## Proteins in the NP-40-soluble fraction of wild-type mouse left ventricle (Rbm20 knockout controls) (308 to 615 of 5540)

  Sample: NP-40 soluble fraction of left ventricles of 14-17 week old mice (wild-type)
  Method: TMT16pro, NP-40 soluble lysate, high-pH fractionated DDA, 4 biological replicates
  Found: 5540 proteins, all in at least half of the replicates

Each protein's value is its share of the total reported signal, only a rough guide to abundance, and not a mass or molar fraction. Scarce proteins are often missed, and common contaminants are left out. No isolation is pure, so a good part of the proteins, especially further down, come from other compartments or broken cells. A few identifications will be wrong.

rank,gene,protein,amount (%),annotated_in
308,Pa2g4,Proliferation-associated protein 2G4,0.051,cytoplasm and nucleus
309,Ces1c,Carboxylesterase 1C,0.051,endoplasmic reticulum
310,Prdx1,Peroxiredoxin-1,0.051,cytoplasm
311,Rps11,Small ribosomal subunit protein uS17,0.05,cytoplasm and nucleus
312,Numa1,Nuclear mitotic apparatus protein 1,0.05,nucleus and nucleoplasm
313,Psmd1,26S proteasome non-ATPase regulatory subunit 1,0.05,
314,Psmd3,26S proteasome non-ATPase regulatory subunit 3,0.05,
315,Trap1,"Heat shock protein 75 kDa, mitochondrial",0.05,mitochondrion
316,Pnpt1,"Polyribonucleotide nucleotidyltransferase 1, mitochondrial",0.05,cytoplasm and mitochondrion
317,Prkaca,cAMP-dependent protein kinase catalytic subunit alpha,0.049,cytoplasm and cell membrane
318,Rpl11,Large ribosomal subunit protein uL5,0.049,nucleus and nucleolus
319,Lmo7,LIM domain only 7,0.049,
320,Timm44,Mitochondrial import inner membrane translocase subunit TIM44,0.049,mitochondrion
321,Eif3c,Eukaryotic translation initiation factor 3 subunit C,0.049,cytoplasm
322,Gdi1,Rab GDP dissociation inhibitor alpha,0.049,cytoplasm and Golgi
323,Rpl7,Large ribosomal subunit protein uL30,0.049,cytoplasm
324,Acad9,"Complex I assembly factor ACAD9, mitochondrial",0.049,mitochondrion
325,Ap2b1,AP-2 complex subunit beta,0.049,cell membrane and membrane
326,Pdpr,"Pyruvate dehydrogenase phosphatase regulatory subunit, mitochondrial",0.048,mitochondrion
327,Cat,Catalase,0.048,peroxisome
328,Me3,"NADP-dependent malic enzyme, mitochondrial",0.048,mitochondrion
329,Acacb,Acetyl-CoA carboxylase 2,0.048,mitochondrion
330,Xdh,Xanthine dehydrogenase/oxidase,0.048,cytoplasm and peroxisome
331,Mthfd1,"C-1-tetrahydrofolate synthase, cytoplasmic",0.048,cytoplasm
332,Sdr39u1,Epimerase family protein SDR39U1,0.048,
333,Ywhae,14-3-3 protein epsilon,0.047,nucleus and cytoplasm
334,Rps27a,Ubiquitin-ribosomal protein eS31 fusion protein,0.047,cytoplasm and nucleus
335,Kars1,Lysine--tRNA ligase,0.047,cytoplasm and cytosol
336,Trim72,Tripartite motif-containing protein 72,0.047,cell membrane and sarcolemma
337,Huwe1,E3 ubiquitin-protein ligase HUWE1,0.047,cytoplasm and nucleus
338,Tcp1,T-complex protein 1 subunit alpha,0.047,cytoplasm and cytosol
339,Eif4a1,Eukaryotic initiation factor 4A-I,0.047,cytoplasm and perinuclear region
340,Atp1b1,Sodium/potassium-transporting ATPase subunit beta-1,0.047,cell membrane and apical cell membrane
341,Gcdh,"Glutaryl-CoA dehydrogenase, mitochondrial",0.047,mitochondrion
342,Tpp2,Tripeptidyl-peptidase 2,0.046,cytoplasm and nucleus
343,Aifm1,"Apoptosis-inducing factor 1, mitochondrial",0.046,mitochondrion and cytoplasm
344,Cp,Ceruloplasmin,0.046,secreted
345,Rpl35a,Large ribosomal subunit protein eL33,0.046,cytoplasm
346,Hsd17b4,Peroxisomal multifunctional enzyme type 2,0.046,peroxisome
347,Prdx3,"Thioredoxin-dependent peroxide reductase, mitochondrial",0.046,mitochondrion and cytoplasm
348,Acad8,"Isobutyryl-CoA dehydrogenase, mitochondrial",0.046,mitochondrion
349,Ezr,Ezrin,0.046,apical cell membrane and cell projection
350,Ran,GTP-binding nuclear protein Ran,0.046,nucleus and cytoplasm
351,Utrn,Utrophin,0.046,
352,Golga4,Golgin subfamily A member 4,0.046,cytoplasm and Golgi
353,Cfh,Complement factor H,0.045,secreted
354,Prkar2a,cAMP-dependent protein kinase type II-alpha regulatory subunit,0.045,cytoplasm and cell membrane
355,Ap2a1,AP-2 complex subunit alpha-1,0.045,cell membrane and membrane
356,Acot13,Acyl-coenzyme A thioesterase 13,0.045,cytoplasm and cytosol
357,Ephx2,Bifunctional epoxide hydrolase 2,0.044,cytoplasm and peroxisome
358,Dars1,"Aspartate--tRNA ligase, cytoplasmic",0.044,cytoplasm
359,Nexn,Nexilin,0.044,cytoplasm and cytoskeleton
360,Gart,Trifunctional purine biosynthetic protein adenosine-3,0.044,
361,Cd36,Platelet glycoprotein 4,0.044,cell membrane and apical cell membrane
362,Cct7,T-complex protein 1 subunit eta,0.043,cytoplasm
363,Eea1,Early endosome antigen 1,0.043,cytoplasm and early endosome membrane
364,Acadsb,"Short/branched chain specific acyl-CoA dehydrogenase, mitochondrial",0.043,mitochondrion
365,Cdc37,Hsp90 co-chaperone Cdc37,0.043,cytoplasm
366,Rpl3l,Large ribosomal subunit protein uL3-like,0.043,
367,Adss1,Adenylosuccinate synthetase isozyme 1,0.043,cytoplasm and membrane
368,Septin7,Septin-7,0.043,cytoplasm and chromosome
369,Cct5,T-complex protein 1 subunit epsilon,0.043,cytoplasm and cytoskeleton
370,Glud1,"Glutamate dehydrogenase 1, mitochondrial",0.043,mitochondrion and endoplasmic reticulum
371,Tkt,Transketolase,0.043,
372,Ap2m1,AP-2 complex subunit mu,0.042,cell membrane and membrane
373,Rpl5,Large ribosomal subunit protein uL18,0.042,cytoplasm and nucleus
374,Hnrnpa2b1,Heterogeneous nuclear ribonucleoproteins A2/B1,0.042,nucleus and nucleoplasm
375,Mypn,Myopalladin,0.042,cytoplasm and nucleus
376,Fxr1,RNA-binding protein FXR1,0.042,cytoplasm and cytoplasmic ribonucleoprotein granule
377,Rpl26,Large ribosomal subunit protein uL24,0.042,cytoplasm
378,Mug1,Murinoglobulin-1,0.041,secreted
379,Spag9,C-Jun-amino-terminal kinase-interacting protein 4,0.041,cytoplasm and perinuclear region
380,Slc25a20,Mitochondrial carnitine/acylcarnitine carrier protein,0.041,mitochondrion
381,Ppp1r12b,Protein phosphatase 1 regulatory subunit 12B,0.041,cytoplasm and cytoskeleton
382,Gspt1,Eukaryotic peptide chain release factor GTP-binding subunit ERF3A,0.041,
383,Rpl8,Large ribosomal subunit protein uL2,0.041,cytoplasm
384,Cttn,Src substrate cortactin,0.041,cytoplasm and cytoskeleton
385,Kyat3,Kynurenine--oxoglutarate transaminase 3,0.041,
386,Rps6,Small ribosomal subunit protein eS6,0.04,cytoplasm and nucleus
387,Dnaja4,DnaJ homolog subfamily A member 4,0.04,membrane
388,Ddb1,DNA damage-binding protein 1,0.04,cytoplasm and nucleus
389,Cast,Calpastatin,0.04,
390,Rbmx,"RNA-binding motif protein, X chromosome",0.04,nucleus
391,Ptpn11,Tyrosine-protein phosphatase non-receptor type 11,0.04,cytoplasm
392,Pdia4,Protein disulfide-isomerase A4,0.04,endoplasmic reticulum and melanosome
393,Nfs1,Cysteine desulfurase,0.039,mitochondrion
394,Tpm4,Tropomyosin alpha-4 chain,0.039,cytoplasm and cytoskeleton
395,Fkbp3,Peptidyl-prolyl cis-trans isomerase FKBP3,0.039,nucleus
396,Vps35,Vacuolar protein sorting-associated protein 35,0.039,cytoplasm and membrane
397,Ablim1,Actin-binding LIM protein 1,0.039,cytoplasm and cytoskeleton
398,Gmpr,GMP reductase 1,0.039,
399,Naa15,"N-alpha-acetyltransferase 15, NatA auxiliary subunit",0.039,cytoplasm and nucleus
400,Ak1,Adenylate kinase isoenzyme 1,0.039,cytoplasm
401,Psmc5,26S proteasome regulatory subunit 8,0.039,cytoplasm and nucleus
402,Ddx1,ATP-dependent RNA helicase DDX1,0.038,nucleus and cytoplasm
403,Gsn,Gelsolin,0.038,cytoplasm and cytoskeleton
404,Klhl41,Kelch-like protein 41,0.038,cytoplasm and cytoskeleton
405,Cul5,Cullin-5,0.038,nucleus
406,Prdx2,Peroxiredoxin-2,0.038,cytoplasm
407,Psmc3,26S proteasome regulatory subunit 6A,0.038,cytoplasm and nucleus
408,Ide,Insulin-degrading enzyme,0.038,cytoplasm and cytosol
409,Eif5b,Eukaryotic translation initiation factor 5B,0.038,cytoplasm
410,Tomm70,Mitochondrial import receptor subunit TOM70,0.038,mitochondrion
411,Pfkp,"ATP-dependent 6-phosphofructokinase, platelet type",0.038,cytoplasm
412,Fyco1,FYVE and coiled-coil domain-containing protein 1,0.038,cytoplasmic vesicle and autophagosome
413,Scp2,Sterol carrier protein 2,0.038,cytoplasm and peroxisome
414,Lims1,LIM and senescent cell antigen-like-containing domain protein 1,0.038,cell junction and focal adhesion
415,Clybl,"Citramalyl-CoA lyase, mitochondrial",0.037,mitochondrion
416,Eci1,"Enoyl-CoA delta isomerase 1, mitochondrial",0.037,mitochondrion
417,Coq9,"Ubiquinone biosynthesis protein COQ9, mitochondrial",0.037,mitochondrion
418,Hpx,Hemopexin,0.037,secreted
419,Serpina1b,Alpha-1-antitrypsin 1-2,0.037,secreted
420,Psma4,Proteasome subunit alpha type-4,0.037,cytoplasm and nucleus
421,Mipep,Mitochondrial intermediate peptidase,0.037,mitochondrion
422,Ctnna1,Catenin alpha-1,0.037,cytoplasm and cytoskeleton
423,Ywhah,14-3-3 protein eta,0.037,cytoplasm
424,Wdr1,WD repeat-containing protein 1,0.037,cytoplasm and cytoskeleton
425,Lars1,"Leucine--tRNA ligase, cytoplasmic",0.037,cytoplasm
426,Atp5pb,"ATP synthase peripheral stalk subunit b, mitochondrial",0.037,mitochondrion
427,L2hgdh,"L-2-hydroxyglutarate dehydrogenase, mitochondrial",0.037,mitochondrion
428,Psmc2,26S proteasome regulatory subunit 7,0.037,cytoplasm
429,Prep,Prolyl endopeptidase,0.036,cytoplasm
430,Hnrnpa1,Heterogeneous nuclear ribonucleoprotein A1,0.036,nucleus and cytoplasm
431,Rab1a,Ras-related protein Rab-1A,0.036,Golgi and endoplasmic reticulum
432,Cpne3,Copine-3,0.036,nucleus and cytoplasm
433,Ndufs3,"NADH dehydrogenase [ubiquinone] iron-sulfur protein 3, mitochondrial",0.036,mitochondrion
434,Abcf2,ATP-binding cassette sub-family F member 2,0.036,
435,Pdk2,"[Pyruvate dehydrogenase (acetyl-transferring)] kinase isozyme 2, mitochondrial",0.036,mitochondrion
436,Anxa11,Annexin A11,0.036,cytoplasm and melanosome
437,Eci2,Enoyl-CoA delta isomerase 2,0.036,mitochondrion and peroxisome
438,Arhgdia,Rho GDP-dissociation inhibitor 1,0.036,cytoplasm
439,Fbxo40,F-box only protein 40,0.036,cytoplasm
440,Sfpq,"Splicing factor, proline- and glutamine-rich",0.036,nucleus and cytoplasm
441,Gpd1,"Glycerol-3-phosphate dehydrogenase [NAD(+)], cytoplasmic",0.036,cytoplasm
442,Dnm2,Dynamin-2,0.035,cytoplasm and cytoskeleton
443,Akr1b10,"Aldo-keto reductase family 1, member B10 (aldose reductase)",0.035,
444,Arcn1,Coatomer subunit delta,0.035,cytoplasm and Golgi
445,Fermt2,Fermitin family homolog 2,0.035,cytoplasm and cell cortex
446,Ctnnd1,Catenin delta-1,0.035,cell junction and adherens junction
447,Eml1,Echinoderm microtubule-associated protein-like 1,0.035,cytoplasm and perinuclear region
448,Coro1c,Coronin-1C,0.035,cell membrane and cell projection
449,Afg1l,AFG1-like ATPase,0.035,mitochondrion
450,Mylk,"Myosin light chain kinase, smooth muscle",0.035,cytoplasm and cell projection
451,Oat,"Ornithine aminotransferase, mitochondrial",0.035,mitochondrion
452,Apobec2,C->U-editing enzyme APOBEC-2,0.035,
453,Plin3,Perilipin-3,0.035,lipid droplet and endosome membrane
454,Apoh,Beta-2-glycoprotein 1,0.035,secreted
455,Slk,STE20-like serine/threonine-protein kinase,0.035,cytoplasm
456,Eif4b,Eukaryotic translation initiation factor 4B,0.034,
457,Tpm2,Tropomyosin beta chain,0.034,cytoplasm and cytoskeleton
458,Ckap5,Cytoskeleton-associated protein 5,0.034,cytoplasm and cytoskeleton
459,Ppib,Peptidyl-prolyl cis-trans isomerase B,0.034,endoplasmic reticulum and melanosome
460,Nme2,Nucleoside diphosphate kinase B,0.034,cytoplasm and cell projection
461,Copa,Coatomer subunit alpha,0.034,cytoplasm and Golgi
462,Hyou1,Hypoxia up-regulated protein 1,0.034,endoplasmic reticulum
463,Eif3i,Eukaryotic translation initiation factor 3 subunit I,0.034,cytoplasm
464,Hspa12b,Heat shock 70 kDa protein 12B,0.034,
465,Ptcd3,Small ribosomal subunit protein mS39,0.034,mitochondrion
466,Atic,Bifunctional purine biosynthesis protein ATIC,0.034,cytoplasm and cytosol
467,Rps15,Small ribosomal subunit protein uS19,0.034,cytoplasm
468,Rpl10a,Large ribosomal subunit protein uL1,0.034,cytoplasm
469,Cbr1,Carbonyl reductase [NADPH] 1,0.034,cytoplasm
470,Rpl14,Large ribosomal subunit protein eL14,0.034,cytoplasm
471,Psmc1,26S proteasome regulatory subunit 4,0.034,cytoplasm and nucleus
472,Dync1li1,Cytoplasmic dynein 1 light intermediate chain 1,0.033,cytoplasm and chromosome
473,Aldh5a1,"Succinate-semialdehyde dehydrogenase, mitochondrial",0.033,mitochondrion
474,Rpl7a,Large ribosomal subunit protein eL8,0.033,cytoplasm
475,Camk2d,Calcium/calmodulin-dependent protein kinase type II subunit delta,0.033,cell membrane and sarcolemma
476,Gys1,"Glycogen [starch] synthase, muscle",0.033,
477,Clasp1,CLIP-associating protein 1,0.033,cytoplasm and cytoskeleton
478,Adsl,Adenylosuccinate lyase,0.033,
479,Tfam,"Transcription factor A, mitochondrial",0.033,mitochondrion and nucleus
480,Vps13c,Intermembrane lipid transfer protein VPS13C,0.033,mitochondrion and lipid droplet
481,Cap1,Adenylyl cyclase-associated protein 1,0.033,cell membrane
482,Hectd1,E3 ubiquitin-protein ligase HECTD1,0.033,
483,Dnaja3,"DnaJ homolog subfamily A member 3, mitochondrial",0.033,mitochondrion and cytoplasm
484,Ywhaz,14-3-3 protein zeta/delta,0.033,cytoplasm and melanosome
485,Mvp,Major vault protein,0.033,cytoplasm and nucleus
486,Phb2,Prohibitin-2,0.033,mitochondrion and cytoplasm
487,Usp9x,Ubiquitin carboxyl-terminal hydrolase 9X,0.033,cytoplasm and cytosol
488,Hspe1,"10 kDa heat shock protein, mitochondrial",0.033,mitochondrion
489,Iars1,"Isoleucine--tRNA ligase, cytoplasmic",0.033,cytoplasm and cytosol
490,Psma1,Proteasome subunit alpha type-1,0.033,cytoplasm and nucleus
491,Psmd11,26S proteasome non-ATPase regulatory subunit 11,0.033,
492,Cul1,Cullin-1,0.033,
493,Uqcrq,Cytochrome b-c1 complex subunit 8,0.032,mitochondrion
494,Palld,Palladin,0.032,cytoplasm and cytoskeleton
495,Nudc,Nuclear migration protein nudC,0.032,cytoplasm and cytoskeleton
496,Itih4,"Inter alpha-trypsin inhibitor, heavy chain 4",0.032,secreted
497,Me1,NADP-dependent malic enzyme,0.032,cytoplasm
498,Rab11b,Ras-related protein Rab-11B,0.032,recycling endosome membrane and cytoplasmic vesicle
499,Rock1,Rho-associated protein kinase 1,0.032,cytoplasm and cytoskeleton
500,Psma6,Proteasome subunit alpha type-6,0.032,cytoplasm and nucleus
501,Letm1,Mitochondrial proton/calcium exchanger protein,0.032,mitochondrion
502,Canx,Calnexin,0.032,endoplasmic reticulum and mitochondrion
503,Des,Desmin,0.032,cytoplasm and myofibril
504,Kng1,Kininogen-1,0.032,secreted and extracellular space
505,Sec31a,Protein transport protein Sec31A,0.031,cytoplasm and cytoplasmic vesicle
506,Vwa5a,von Willebrand factor A domain-containing protein 5A,0.031,
507,Rpl17,Large ribosomal subunit protein uL22,0.031,cytoplasm
508,Rpl12,Large ribosomal subunit protein uL11,0.031,cytoplasm
509,Dnajb4,DnaJ homolog subfamily B member 4,0.031,cytoplasm and cell membrane
510,Ehbp1l1,EH domain-binding protein 1-like protein 1,0.031,endosome and recycling endosome
511,Hsph1,Heat shock protein 105 kDa,0.031,cytoplasm and nucleus
512,Ndufs2,"NADH dehydrogenase [ubiquinone] iron-sulfur protein 2, mitochondrial",0.031,mitochondrion
513,Kpnb1,Importin subunit beta-1,0.031,cytoplasm and nucleus
514,Yars1,"Tyrosine--tRNA ligase, cytoplasmic",0.031,cytoplasm and nucleus
515,Psma3,Proteasome subunit alpha type-3,0.031,cytoplasm and nucleus
516,Rps2,Small ribosomal subunit protein uS5,0.031,cytoplasm and nucleus
517,Gps1,COP9 signalosome complex subunit 1,0.031,cytoplasm and nucleus
518,Vps13d,Vacuolar protein sorting 13D,0.031,
519,F13a1,Coagulation factor XIII A chain,0.031,cytoplasm and secreted
520,Rtcb,RNA-splicing ligase RtcB homolog,0.031,nucleus and cytoplasm
521,H1-3,Histone H1.3,0.031,nucleus and chromosome
522,Afg3l2,Mitochondrial inner membrane m-AAA protease component AFG3L2,0.031,mitochondrion
523,Ahcy,Adenosylhomocysteinase,0.031,cytoplasm and melanosome
524,Twf2,Twinfilin-2,0.031,cytoplasm and cytoskeleton
525,Vars1,Valine--tRNA ligase,0.031,
526,Psmc6,26S proteasome regulatory subunit 10B,0.031,cytoplasm and nucleus
527,Mmaa,"Methylmalonic aciduria type A homolog, mitochondrial",0.031,mitochondrion and cytoplasm
528,Clpb,Mitochondrial disaggregase,0.031,mitochondrion
529,Ddx39b,Spliceosome RNA helicase Ddx39b,0.03,nucleus and cytoplasm
530,Fech,"Ferrochelatase, mitochondrial",0.03,mitochondrion
531,Mapt,Microtubule-associated protein tau,0.03,cytoplasm and cytosol
532,Cap2,Adenylyl cyclase-associated protein 2,0.03,cell membrane
533,Rtn4ip1,"NAD(P)H oxidoreductase RTN4IP1, mitochondrial",0.03,mitochondrion
534,Gc,Vitamin D-binding protein,0.03,secreted
535,Gsta4,Glutathione S-transferase A4,0.03,cytoplasm
536,Atp5mg,"ATP synthase F(0) complex subunit g, mitochondrial",0.03,mitochondrion
537,Gsto1,Glutathione S-transferase omega-1,0.03,cytoplasm and cytosol
538,Fabp3,"Fatty acid-binding protein, heart",0.03,cytoplasm
539,Limch1,LIM and calponin homology domains-containing protein 1,0.03,cytoplasm and cytoskeleton
540,Nedd4,E3 ubiquitin-protein ligase NEDD4,0.03,cytoplasm and nucleus
541,Ppif,"Peptidyl-prolyl cis-trans isomerase F, mitochondrial",0.03,mitochondrion
542,Maob,Amine oxidase [flavin-containing] B,0.03,mitochondrion
543,Lmnb1,Lamin-B1,0.03,nucleus
544,Acox1,Peroxisomal acyl-coenzyme A oxidase 1,0.03,peroxisome
545,Dlg1,Disks large homolog 1,0.029,cell membrane and basolateral cell membrane
546,Ighm,Immunoglobulin heavy constant mu,0.029,secreted and cell membrane
547,Gpd1l,Glycerol-3-phosphate dehydrogenase 1-like protein,0.029,cytoplasm
548,H1-4,Histone H1.4,0.029,nucleus and chromosome
549,Nsf,Vesicle-fusing ATPase,0.029,cytoplasm
550,Afm,Afamin,0.029,secreted
551,Syncrip,Heterogeneous nuclear ribonucleoprotein Q,0.029,nucleus and nucleoplasm
552,Ndufs4,"NADH dehydrogenase [ubiquinone] iron-sulfur protein 4, mitochondrial",0.029,mitochondrion
553,Serbp1,SERPINE1 mRNA-binding protein 1,0.029,cytoplasm and nucleus
554,Psmd12,26S proteasome non-ATPase regulatory subunit 12,0.029,
555,Hnrnpd,Heterogeneous nuclear ribonucleoprotein D0,0.029,nucleus and cytoplasm
556,Rpl23a,Large ribosomal subunit protein uL23,0.029,cytoplasm and nucleus
557,Cox6c,Cytochrome c oxidase subunit 6C,0.029,mitochondrion
558,Itgb1,Integrin beta-1,0.029,cell membrane and cell projection
559,Npm1,Nucleophosmin,0.029,nucleus and nucleolus
560,Mtap,S-methyl-5'-thioadenosine phosphorylase,0.029,cytoplasm and nucleus
561,Eef1a1,Elongation factor 1-alpha 1,0.029,cytoplasm and nucleus
562,Uggt1,UDP-glucose:glycoprotein glucosyltransferase 1,0.029,endoplasmic reticulum
563,Eif2s1,Eukaryotic translation initiation factor 2 subunit 1,0.029,cytoplasm and stress granule
564,Dtna,Dystrobrevin alpha,0.029,cytoplasm and synapse
565,Ago2,Protein argonaute-2,0.028,cytoplasm and p-body
566,Ppp1r3a,Protein phosphatase 1 regulatory subunit 3A,0.028,membrane
567,Samm50,Sorting and assembly machinery component 50 homolog,0.028,mitochondrion and cytoplasm
568,Anxa1,Annexin A1,0.028,nucleus and cytoplasm
569,Copb2,Coatomer subunit beta',0.028,cytoplasm and cytosol
570,Gars1,Glycine--tRNA ligase,0.028,cytoplasm and mitochondrion
571,Trdn,Triadin,0.028,sarcoplasmic reticulum membrane
572,Obsl1,Obscurin-like protein 1,0.028,cytoplasm and perinuclear region
573,Apoa4,Apolipoprotein A-IV,0.028,secreted
574,Purb,Transcriptional regulator protein Pur-beta,0.028,nucleus
575,Myoz2,Myozenin-2,0.028,cytoplasm and myofibril
576,Rab10,Ras-related protein Rab-10,0.028,cytoplasmic vesicle membrane and Golgi
577,Rap1a,Ras-related protein Rap-1A,0.028,cell membrane and cell junction
578,Mars1,"Methionine--tRNA ligase, cytoplasmic",0.028,cytoplasm and cytosol
579,Oxnad1,Oxidoreductase NAD-binding domain-containing protein 1,0.028,
580,Pmpca,Mitochondrial-processing peptidase subunit alpha,0.028,mitochondrion
581,Ppp1r12a,Protein phosphatase 1 regulatory subunit 12A,0.028,cytoplasm and cytoskeleton
582,Cdc42bpb,Serine/threonine-protein kinase MRCK beta,0.028,cytoplasm and cell membrane
583,Fgb,Fibrinogen beta chain,0.028,secreted
584,Trip11,Thyroid hormone receptor interactor 11,0.028,
585,Dpysl3,Dihydropyrimidinase-related protein 3,0.027,cytoplasm and cell projection
586,Cul3,Cullin-3,0.027,nucleus and Golgi
587,Qars1,Glutamine--tRNA ligase,0.027,cytoplasm and cytosol
588,Dysf,Dysferlin,0.027,cell membrane and sarcolemma
589,Hnrnpul2,Heterogeneous nuclear ribonucleoprotein U-like protein 2,0.027,nucleus
590,Lta4h,Leukotriene A-4 hydrolase,0.027,cytoplasm
591,Cmbl,Carboxymethylenebutenolidase homolog,0.027,cytoplasm and cytosol
592,Rps17,Small ribosomal subunit protein eS17,0.027,cytoplasm and nucleus
593,Mtarc2,Mitochondrial amidoxime reducing component 2,0.027,mitochondrion and peroxisome
594,Fhl1,Four and a half LIM domains protein 1,0.027,cytoplasm and nucleus
595,Trip10,Cdc42-interacting protein 4,0.027,cytoplasm and cytoskeleton
596,Anxa3,Annexin A3,0.027,
597,Pals2,Protein PALS2,0.027,membrane
598,Snta1,Alpha-1-syntrophin,0.027,cell membrane and sarcolemma
599,Pi4ka,Phosphatidylinositol 4-kinase alpha,0.027,cytoplasm and cell membrane
600,Pfkl,"ATP-dependent 6-phosphofructokinase, liver type",0.027,cytoplasm
601,Filip1,Filamin-A-interacting protein 1,0.027,cytoplasm and cytoskeleton
602,Phldb1,Pleckstrin homology-like domain family B member 1,0.027,
603,Ap3b1,AP-3 complex subunit beta-1,0.027,cytoplasmic vesicle and clathrin-coated vesicle membrane
604,Cand1,Cullin-associated NEDD8-dissociated protein 1,0.027,cytoplasm and nucleus
605,Smc1a,Structural maintenance of chromosomes protein 1A,0.027,nucleus and chromosome
606,Myo18a,Unconventional myosin-XVIIIa,0.027,Golgi and cytoplasm
607,Prkca,Protein kinase C alpha type,0.027,cytoplasm and cell membrane
608,Bdh1,"D-beta-hydroxybutyrate dehydrogenase, mitochondrial",0.027,mitochondrion
609,Gdi2,Rab GDP dissociation inhibitor beta,0.027,cytoplasm and membrane
610,Map7d1,MAP7 domain-containing protein 1,0.027,cytoplasm and cytoskeleton
611,Iqgap1,Ras GTPase-activating-like protein IQGAP1,0.027,cell membrane and nucleus
612,Abcf1,ATP-binding cassette sub-family F member 1,0.027,cytoplasm and nucleus
613,Atp1a2,Sodium/potassium-transporting ATPase subunit alpha-2,0.027,membrane and cell membrane
614,Eif5,Eukaryotic translation initiation factor 5,0.027,cytoplasm
615,Psmb5,Proteasome subunit beta type-5,0.027,cytoplasm and nucleus